Title: Tmpo – Lamina-associated polypeptide 2, isoform beta in Rattus norvegicus

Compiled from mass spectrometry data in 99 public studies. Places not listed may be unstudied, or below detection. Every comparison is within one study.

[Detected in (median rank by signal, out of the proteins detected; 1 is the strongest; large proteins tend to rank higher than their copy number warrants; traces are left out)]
- R28 cells	#40 of 4200 (1 study)
- cerebellum molecular layer	#63 of 5100 (1 study)
- cerebellar white matter	#68 of 4900 (1 study)
- bone marrow mesenchymal stromal cells	#98 of 7300 (1 study)
- submandibular gland	#100 of 4700 (1 study)
- thymus	#110 of 3800 (1 study)
- atrial cardiomyocytes	#170 of 4400 (1 study)
- astrocytes	#160 of 3700 (1 study)
- blood	#110 of 1400 (1 study)
- lung	#210 of 5100 (3 studies, 160 to 550)
- INS-1 cells	#250 of 5000 (1 study)
- heart primordium	#370 of 7200 (1 study)
- INS-1E cells	#410 of 6300 (2 studies, 220 to 600)
- primitive heart tube	#470 of 7100 (1 study)
- oligodendrocyte precursor cells	#360 of 3400 (1 study)
- glomerulus	#510 of 6200 (1 study)
- spleen	#340 of 2600 (1 study)
- ependymal cells	#220 of 1100 (1 study)
- RCS cells	#410 of 3400 (1 study)
- ovary	#350 of 2400 (1 study)
- C6 cells	#240 of 1100 (2 studies, 220 to 260)
- Sertoli cells	#550 of 4400 (1 study)
- cultured neuronal cells	#690 of 6300 (1 study)
- NR8383 cells	#560 of 3700 (2 studies, 390 to 730)
- colon	#400 of 1800 (1 study)
- NR8383 macrophages	#340 of 1300 (1 study)
- cardiomyocyte-neuron co-culture	#500 of 2500 (1 study)
- neurointermediate lobe of pituitary	#880 of 7400 (2 studies, 200 to 1600)
- heart ventricle	#480 of 2100 (1 study)
- INS-1 832/13 cells	#620 of 3200 (1 study)
- nucleus accumbens	#870 of 5900 (2 studies, 73 to 1700)
- cardiomyocytes	#690 of 3500 (4 studies, 200 to 950)
- cardiac fibroblasts	#630 of 2800 (1 study)
- left atrium	#930 of 5600 (1 study)
- right atrium	#950 of 5700 (1 study)
- testis	#730 of 3000 (4 studies, 410 to 1300)
- bronchoalveolar lavage fluid	#290 of 470 (1 study)
- kidney tubules	#1100 of 5900 (1 study)
- skeletal muscle	#730 of 2600 (2 studies, 340 to 1100)
- spinal cord	#1100 of 5500 (4 studies, 170 to 2000)
- left ventricle	#1100 of 5400 (1 study)
- prostate	#990 of 3900 (1 study)
- skin	#450 of 780 (1 study)
- PC12 cells	#1000 of 3600 (3 studies, 650 to 1300)
- kidney	#1100 of 4000 (6 studies, 300 to 1400)
- spermatids	#1100 of 4200 (1 study)
- heart	#980 of 3100 (12 studies, middle half 610 to 1100)
- heart left ventricle	#1000 of 3300 (4 studies, 88 to 1600)
- cortical neurons	#1000 of 3300 (2 studies, 690 to 1400)
- retina	#480 of 690 (1 study)
- right ventricle	#1400 of 5300 (1 study)
- spermatocytes	#1200 of 4300 (1 study)
- frontal cortex	#1400 of 5800 (2 studies, 120 to 2800)
- liver	#1200 of 3300 (12 studies, middle half 1100 to 1400)
- muscle	#820 of 1400 (1 study)
- brain	#1300 of 3200 (7 studies, 180 to 1900)
- medial amygdala	#1700 of 4500 (1 study)
- hippocampus	#2000 of 4800 (7 studies, 57 to 2700)
- neocortex	#1800 of 3300 (1 study)
- lateral septum	#2000 of 3800 (1 study)
- medial prefrontal cortex	#3000 of 4500 (1 study)

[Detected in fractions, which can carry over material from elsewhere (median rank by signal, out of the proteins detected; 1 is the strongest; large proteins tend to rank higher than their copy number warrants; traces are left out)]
- L6 myoblasts, membranes	#120 of 6200 (1 study)
- INS-1E cells, membranes	#260 of 9300 (1 study)
- INS-1E cells, nucleus	#280 of 9300 (1 study)
- spermatids, manchette	#200 of 1700 (1 study)
- PC12 cells, culture medium	#280 of 1900 (1 study)
- forebrain, nucleus	#220 of 850 (1 study)
- cultured neuronal cells, culture medium	#700 of 2900 (1 study)
- liver, microsomes	#1300 of 5400 (1 study)

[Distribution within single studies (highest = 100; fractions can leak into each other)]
- spleen 100, lung 56, heart 25, kidney 23, down to brain 9
- lung 100, skeletal muscle 54, kidney 51, testis 36
- lung 100, testis 82, kidney 52, skeletal muscle 37
- brain 100, kidney 73, testis 45, liver 41
- fractions of INS-1E cells: nucleus 100, membranes 63, whole 24, cytoplasm 1

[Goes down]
- angiotumoroid (tumor cells plus microvascular fragments) vs microvascular fragment spheroid, in angiotumoroids of primary rat breast tumor cells co-cultured with adipose-derived microvascular fragments in low-attachment culture vs spheroids of rat adipose-derived microvascular fragments grown in low-attachment culture: 1.5-fold (n=4)
- 3 days of differentiation vs undifferentiated myoblasts, in membrane-enriched fraction of rat L6 myoblast cell line differentiated into myotubes: 1.6-fold (n=3)
- 7-day myotubes vs undifferentiated myoblasts, in membrane-enriched fraction of rat L6 myoblast cell line differentiated into myotubes: 1.8-fold (n=3)
- 6 days of differentiation vs undifferentiated, in primary oligodendrocyte precursor cells from neonatal rat cortex, differentiated in culture: 2.4-fold (n=2)
- ATG5 knockout vs wild type, in rat PC12 cells (total cell lysate): 1.6-fold (n=3)

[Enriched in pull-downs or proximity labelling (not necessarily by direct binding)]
- UV crosslinking vs no UV, after pacSph labelling, in streptavidin pull-downs of pacSph-labelled sphingolipid-protein complexes from Sgpl1-knockout rat Ins1E cells: 3-fold (n=4, technical repeats)
- catalytically inactive Tent5a M1 pull-down vs uninduced control pull-down, in anti-HA pull-downs from rat INS-1E cells: 4.3-fold (n=4)

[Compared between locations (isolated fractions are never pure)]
- brain vs liver, in Rattus norvegicus: 2.5-fold higher (n=3)
- C6 glioma cells vs astrocytes, in Rattus norvegicus: 2.2-fold higher (n=11)
- cardiac fibroblasts vs cardiomyocytes, in Rattus norvegicus: 1.7-fold higher (n=3)
- defect callus with scaffold vs contralateral bone, diabetic rats, 21 days, in femoral bone tissue of rats: 1.3-fold lower (n=4)
- cytoplasm vs total lysate, in Rattus norvegicus INS-1E cells: 39-fold lower (n=3)
- membrane fraction vs total lysate, in Rattus norvegicus INS-1E cells: 2.1-fold higher (n=3)
- nucleus vs total lysate, in Rattus norvegicus INS-1E cells: 3.9-fold higher (n=3)
- kidney vs lung, in Rattus norvegicus: 2.2-fold lower (n=8, technical repeats)
- kidney vs liver, in Rattus norvegicus: 1.7-fold higher (n=3)
- tubules vs glomeruli, after ex vivo perifusion, in Rattus norvegicus: 2.8-fold lower (n=3)
- liver vs brain, in Rattus norvegicus: 2-fold higher (n=8, technical repeats)
- lung vs kidney, in Rattus norvegicus: 1.8-fold higher (n=4)
- testis vs kidney, in Rattus norvegicus: 1.6-fold higher (n=4)

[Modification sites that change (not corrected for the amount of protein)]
- S166 phosphorylation (Q62733): berberine vs untreated, in differentiated rat L6 myotubes: 6.3-fold lower (n=4)
- S166 phosphorylation (Q62733): hyperosmotic stress vs untreated, in differentiated rat L6 myotubes: 5.1-fold lower (n=3)
- S183 phosphorylation (Q62733): hyperosmotic stress vs untreated, in differentiated rat L6 myotubes: 8-fold lower (n=3)
- S288 phosphorylation (Q62733): hyperosmotic stress vs untreated, in differentiated rat L6 myotubes: 4.7-fold higher (n=3)
- S291 phosphorylation (Q62733): hyperosmotic stress vs untreated, in differentiated rat L6 myotubes: 3.5-fold higher (n=3)
- T159 phosphorylation (Q62733): hyperosmotic stress vs untreated, in differentiated rat L6 myotubes: 1.6-fold lower (n=3)
- T207 phosphorylation (Q62733): myocardial hypertrophy and fibrosis model vs control, in rat cardiac cells in an in vitro model of myocardial hypertrophy and fibrosis: 1.6-fold lower (n=3)
- T207 phosphorylation (Q62733): DNP vs untreated, in differentiated rat L6 myotubes: 1.9-fold lower (n=4)
- T278 phosphorylation (Q62733): myocardial hypertrophy and fibrosis model vs control, in rat cardiac cells in an in vitro model of myocardial hypertrophy and fibrosis: 1.6-fold lower (n=3)